**Dmel\CG10512 – SD05439p1, Drosophila melanogaster**

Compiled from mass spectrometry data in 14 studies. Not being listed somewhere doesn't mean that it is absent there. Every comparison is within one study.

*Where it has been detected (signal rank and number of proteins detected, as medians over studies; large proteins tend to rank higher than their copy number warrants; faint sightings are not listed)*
* prepupa; rank 680 of 6900 (1 study)
* S2 cells (Drosophila melanogaster with Cricket paralysis virus); rank 390 of 1400 (1 study)
* S2 cells; rank 420 of 1400 (1 study)
* midgut; rank 530 of 1900 (2 studies, 220 to 850)
* head; rank 960 of 5300 (3 studies, 680 to 1500)
* whole body; rank 990 of 4300 (2 studies, 810 to 1200)
* flight muscle; rank 730 of 2200 (1 study)
* testis; rank 2100 of 5700 (1 study)
* S2R+ cells; rank 2700 of 4200 (1 study)

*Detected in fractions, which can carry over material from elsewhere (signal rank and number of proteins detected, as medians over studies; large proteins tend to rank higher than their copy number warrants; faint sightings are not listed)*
* L2-4 cells, cytoplasm; rank 200 of 3300 (1 study)
* L2-4 cells, membranes; rank 300 of 3900 (1 study)
* L2-4 cells, chromatin; rank 430 of 3400 (1 study)
* L2-4 cells, soluble nuclear extract; rank 460 of 3800 (1 study)

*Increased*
* P. entomophila infection (16 h) vs uninfected, in dissected guts of adult female Drosophila melanogaster: 2-fold (n=5)

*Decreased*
* Lsp2 knockdown vs control, in Drosophila melanogaster prepupae: 1.5-fold (n=6)

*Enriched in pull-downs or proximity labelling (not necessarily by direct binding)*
* anti-dCoREST pull-down vs IgG control, in anti-dCoREST pull-downs from nuclear extracts of Drosophila melanogaster S2 cells: quantified only in anti-dCoREST (n=4)